## MED21 Mediator of RNA polymerase II transcription subunit 21, Homo sapiens [Q13503]

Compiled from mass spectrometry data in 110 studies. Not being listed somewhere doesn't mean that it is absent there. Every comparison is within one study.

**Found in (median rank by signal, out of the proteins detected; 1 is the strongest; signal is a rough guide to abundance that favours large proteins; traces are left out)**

- K029A cells — no. 1900 of 6300 (1 study)
- granulosa cells — no. 2600 of 5700 (1 study)
- MV4-11 cells — no. 3200 of 7400 (3 studies, 2300 to 6400)
- HMC3 cells — no. 3400 of 8100 (2 studies, 2700 to 4000)
- BeWo b30 cells — no. 2400 of 4000 (1 study)
- colon organoids — no. 3100 of 6800 (1 study)
- LP-1 cells — no. 3400 of 8100 (1 study)
- MEG-01 cells — no. 3300 of 7400 (1 study)
- lymphoma cell lines — no. 3800 of 9100 (1 study)
- embryonic stem cells — no. 3300 of 7200 (1 study)
- OPM-2 cells — no. 3700 of 8100 (1 study)
- NT2-D1 cells — no. 3000 of 5000 (1 study)
- SK-N-BE(2) cells — no. 3700 of 7600 (1 study)
- Jurkat cells — no. 3700 of 7500 (5 studies, 3200 to 6400)
- AML cells — no. 3400 of 6000 (1 study)
- PANC-1 cells — no. 4000 of 8200 (2 studies, 4000 to 4100)
- fibroblasts (Homo sapiens with human cytomegalovirus) — no. 3700 of 6600 (1 study)
- leukemic stem/progenitor cells — no. 4000 of 7800 (1 study)
- Huh7 cells — no. 4300 of 8600 (4 studies, 3700 to 7400)
- mesenchymal stem cells — no. 4000 of 7500 (1 study)
- Flp-In 293 cells — no. 4100 of 7700 (1 study)
- MDA-MB-231 cells — no. 3500 of 5600 (3 studies, 2900 to 5300)
- mobilized peripheral blood CD34+ cells — no. 4400 of 8300 (1 study)
- U2OS cells — no. 4600 of 9000 (2 studies, 3000 to 6300)
- MDA-MB-231-LM2 cells — no. 3700 of 5600 (1 study)
- T47D cells — no. 3700 of 5600 (1 study)
- HEK293T cells — no. 4100 of 7000 (5 studies, 1300 to 4400)
- induced pluripotent stem cells — no. 4700 of 8700 (2 studies, 3900 to 5500)
- HUVEC-CS cells — no. 3900 of 5900 (1 study)
- HAP1 cells — no. 4300 of 7100 (3 studies, 4100 to 4400)
- gastric cancer cell lines — no. 4500 of 7500 (1 study)
- BT-474 cells — no. 3900 of 5600 (1 study)
- SUM159PT cells — no. 3900 of 5600 (1 study)
- A549 cells — no. 4600 of 7700 (2 studies, 4500 to 4800)
- MDA-MB-468 cells — no. 4800 of 8200 (2 studies, 3900 to 5700)
- CD34+ hematopoietic stem/progenitor cells — no. 4400 of 7000 (1 study)
- 1321N1 cells — no. 5500 of 11000 (1 study)
- HCT116 cells — no. 4400 of 6700 (8 studies, middle half 4000 to 4900)
- dermal fibroblasts — no. 4100 of 5900 (1 study)
- K562 cells — no. 4500 of 7100 (5 studies, 1500 to 5600)
- MelJuSo cells — no. 4400 of 6700 (1 study)
- SW480 cells — no. 5100 of 8800 (2 studies, 4000 to 6200)
- HepG2 cells — no. 4900 of 7900 (2 studies, 4200 to 5600)
- SH-SY5Y cells — no. 4500 of 6600 (2 studies, 3700 to 5200)
- TIG-3 cells — no. 4500 of 6700 (1 study)
- Merkel cell carcinoma xenograft tumor (Homo sapiens with Mus musculus) — no. 5700 of 11000 (1 study)
- cancer cell lines — no. 4500 of 6600 (1 study)
- melanoma cells — no. 4800 of 7400 (1 study)
- SNU-C5 cells — no. 5000 of 8000 (1 study)
- A2780 cells — no. 4900 of 7600 (2 studies, 4300 to 5400)
- peripheral blood mononuclear cells — no. 4600 of 6600 (1 study)
- NB1 cells — no. 4600 of 6700 (1 study)
- SNU-C5 cells (Homo sapiens with Escherichia coli) — no. 5400 of 9100 (1 study)
- MCF-7 cells — no. 5100 of 8300 (3 studies, 3900 to 5500)
- HEK293 cells — no. 5000 of 7700 (9 studies, middle half 3500 to 5300)
- EBC-1 cells — no. 4800 of 7100 (1 study)
- MD55A3 cells — no. 5000 of 7700 (1 study)
- RKO cells — no. 4900 of 7400 (1 study)
- mammary xenograft tumor (Homo sapiens with Mus musculus) — no. 5200 of 8100 (1 study)
- OCI-Ly1 cells — no. 5100 of 7900 (1 study)
- fibroblasts — no. 5000 of 7600 (1 study)
- MIA PaCa-2 cells — no. 5400 of 8600 (1 study)
- PSN1 cells — no. 5600 of 8900 (1 study)
- iPSC-derived macrophages — no. 5700 of 9100 (1 study)
- DLD-1 cells — no. 5700 of 9300 (2 studies, 5000 to 6400)
- LS180 cells — no. 6300 of 11000 (1 study)
- KBM-7 cells — no. 5300 of 7500 (1 study)
- NALM-6 cells — no. 5500 of 8100 (1 study)
- SW1463 cells — no. 5900 of 8600 (1 study)
- aortic endothelial cells — no. 6000 of 8600 (1 study)
- iPSC-derived cardiomyocytes — no. 6800 of 11000 (1 study)
- SK-MEL-28 cells — no. 6800 of 11000 (1 study)

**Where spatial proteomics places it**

- nucleus — NCI-H1568 cells, NCI-H1975 cells, NCI-H2009 cells, NCI-H727 cells, Flp-In 293 cells, HEK293 cells
- nucleosol — HCC827 cells, NCI-H322 cells

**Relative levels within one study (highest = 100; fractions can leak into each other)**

- bone cancer cell lines 100, endometrium cancer cell lines 85, upper aerodigestive tract cancer cell lines 77, prostate cancer cell lines 75, down to biliary tract cancer cell lines 34

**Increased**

- MLN4924 (2 µM, 24 h) vs DMSO — human HEK293T cells — 2.1-fold (n=3)
- MG132 (from 2 h after infection) vs no MG132, in vaccinia virus infection at 12 h — human HFFF-TERT fibroblasts — 1.4-fold (n=3)
- iPSC 201B7 vs parental dermal fibroblasts — human induced pluripotent stem cells 201B7 vs human dermal fibroblasts HDF1388 in culture — 2.6-fold (n=3)
- day 7 of differentiation vs day 0 iPSCs — human Ff-I01 iPSCs differentiated into hepatocyte-like cells in 2D culture — 1.3-fold (n=3)
- heterozygous USP7 knockout vs wild type, undifferentiated — human SH-SY5Y neuroblastoma cells — 1.6-fold (n=3)
- retinoic acid in 10% FBS for 6 days vs undifferentiated — human SH-SY5Y neuroblastoma cells — 1.7-fold (n=3)

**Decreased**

- Torin plus ATR inhibitor vs Torin alone — cultured human cells (FamC set) — 1.3-fold (n=4)
- 14 days of differentiation (PBS) vs undifferentiated — human neural stem cells differentiated in culture for 14 days vs human neural stem cells in culture — 1.6-fold (n=3)
- HSV-1 infection 36 h vs 0 h — human gingival fibroblasts cultured in vitro — 1.7-fold (n=3)
- narciclasine (24 h) vs DMSO — human HMC3 microglial cells — 3-fold (n=3)
- Torin2 (24 h) vs DMSO — human HMC3 microglial cells — 2.1-fold (n=3)
- day 60 vs day 5 of maturation, wild type — human iPSC-derived cardiomyocytes — quantified only in WT day 5 (n=3)
- day 8 vs day 0 of neuronal induction, 2D culture — human ReNcell neural stem cells differentiated into neurons — 1.4-fold (n=2)
- day 18 vs day 0 of neuronal induction, 2D culture — human ReNcell neural stem cells differentiated into neurons — 1.6-fold (n=2)

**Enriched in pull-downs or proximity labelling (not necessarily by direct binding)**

- GFP-RPB1 pull-down vs blocked beads, UV-irradiated wild-type cells — GFP-Trap pull-downs from human cells expressing GFP-RPB1 — quantified only in WT UV (n=4)
- STREP-HA-DUX4 pull-down vs parental cell control pull-down — tandem affinity pull-downs from nuclear extracts of human Flp-In T-REx 293 cells — quantified only in DUX4 bait (n=2)
- BirA*-GR pull-down vs BirA* alone, both with dexamethasone — BioID streptavidin pull-downs of BirA*-GR from human Flp-In T-REx 293 cells vs streptavidin pull-downs of BirA* control from human Flp-In T-REx 293 cells — quantified only in GR Dex (n=2)
- PARP10 pull-down vs control pull-down — His-PARP10 pull-downs from human HCT116 cell lysate — quantified only in PARP10 (n=4)
- CXXC1 pull-down vs IgG control — anti-IgG, anti-CXXC1 and anti-SETD1 immunoprecipitations from human multiple myeloma cells — quantified only in CXXC1 IP (n=4)
- HA-RPB3 pull-down vs untagged control pull-down — anti-HA pull-downs of the chromatin fraction from human U2OS SPT6-AID cells — quantified only in HA-RPB3 control (n=3)

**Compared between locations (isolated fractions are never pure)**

- nucleus vs cytosol, resting cells — Homo sapiens CD4+ T cells — 3.7-fold higher (n=3)